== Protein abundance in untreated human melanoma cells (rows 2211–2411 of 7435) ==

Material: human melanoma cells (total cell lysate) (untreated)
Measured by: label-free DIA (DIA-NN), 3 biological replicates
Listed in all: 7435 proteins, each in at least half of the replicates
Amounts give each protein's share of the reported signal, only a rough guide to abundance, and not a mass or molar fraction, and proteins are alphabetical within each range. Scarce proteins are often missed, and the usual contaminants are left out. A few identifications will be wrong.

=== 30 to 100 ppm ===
ABR
ACBD3
ADAR
ADD3
ADI1
ALAD
ANKRD44
AP3S1
ARAP1
ARHGEF40
ARL3
ASCC2
ASPH
ATM
ATXN2
ATXN7L3B
BAAT
BABAM1
BABAM2
C4A/C4B
C5orf22
C9orf78
CCDC22
CCDC25
CCDC6
CD320
CDC73
CHKA
CHMP3
CIAO2B
COG1
COG2
COMMD9
CPPED1
CRYZ
CTBP2
CYSTM1
DDA1
DDI2
DDX47
DNAJC10
DNAJC9
DOHH
DTD1
EDC3
EIPR1
ENY2
EOGT
EPPK1/PLEC
EPS15
ERGIC1
EXOC5
FAM136A
FAM3C
FDXR
FLOT2
FMN1
FRK
GATAD2B
GGA1
GLMP
GMPR
GNB1
GOLGA1
GRWD1
GTF3C5
HACD3
HECTD1
HEXIM2
HIKESHI
HLTF
HNRNPA0
HPF1
HSPB8
IFT27
INF2
INTS1
INTS13
IRF2BPL
JPT1
KPNA1
KPNA6
LANCL2
LARP7
LUC7L/LUC7L2
MANBA
MAPK14
MBD2
METTL13
METTL14
METTL16
MLH1
MOB2
MORF4L2
MOSPD2
MOXD1
MYCBP
MYO10
NDRG2
NEK9
NFKB1
NUDCD3
NUDT4B/NUDT4
NUP153
OGA
PCID2
PDPR
PELO
PFDN4
PHB1
PHB2
PI4KB
PIP4K2A
PKN2
PLCB4
PLCH1
PLEKHO2
PLRG1
POLA2
POLD2
POLR3C
POP1
PPIC
PPP1R10
PPP6R1
PPWD1
PRKAG1
PRKCH/PRKCE
PRRC2A
PSMG4
PTBP3
PTPN3
PTPN9
PYCARD
QNG1
RAB18
RAB5B
RAI14
RNF114
RPAP3
RPL36AL
RPTOR
RRM2
RUFY1
SAAL1
SCYL1
SEC24B
SEPTIN6
SETD7
SH3GLB1
SH3KBP1
SHC1
SHPRH
SLC7A6OS
SLFN11
SMU1
SNTB2
SNX4
SOX5
SPP1
SPRYD4
SRP19
STAG2
STX12
SURF4
TACC1
TBC1D17
TBC1D7
TBCC
TCAF1
TERF2
THBS1
THYN1
TIA1
TIMM8B
TLE1/TLE3
TMX2
TOM1
TOM1L1
TP53RK
TRIOBP
TRMT5
TTC9C
TTI1
TUBB3
UBA5
UBA7
UBE2R2
UBE2T
UBQLN4
UTRN
VPS26C
VPS33B
WASF2
WASHC4
XRN1
ZFPL1
ZFYVE16
ZMPSTE24
ZNF330
ZNF703